## High-affinity glucose transporter 1 (HGT1) in Candida albicans [A0A1D8PCL1]

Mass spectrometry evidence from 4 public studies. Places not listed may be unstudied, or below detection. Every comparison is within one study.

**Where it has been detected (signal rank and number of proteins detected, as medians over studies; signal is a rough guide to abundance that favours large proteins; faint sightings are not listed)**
bone marrow-derived macrophages (Mus musculus with Candida albicans): #1400 of 9300 (1 study)
cultured cells: #1000 of 3800 (2 studies, 570 to 1400)

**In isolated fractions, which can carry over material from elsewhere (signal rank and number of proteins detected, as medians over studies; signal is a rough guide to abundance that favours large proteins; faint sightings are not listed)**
cultured cells, mitochondria: #110 of 2000 (1 study)

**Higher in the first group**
Candida albicans SC5314 cells; Lee medium vs YNB minimal medium: 2.3x (n=4)

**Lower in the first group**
Candida albicans cells; gid5 deletion vs wild type: 1.7x (n=3)
Candida albicans cells; gid4 deletion vs wild type, 60 min copper stress: 1.6x (n=2)
Candida albicans cells; 60 min copper stress vs before copper, wild type: 2x (n=2)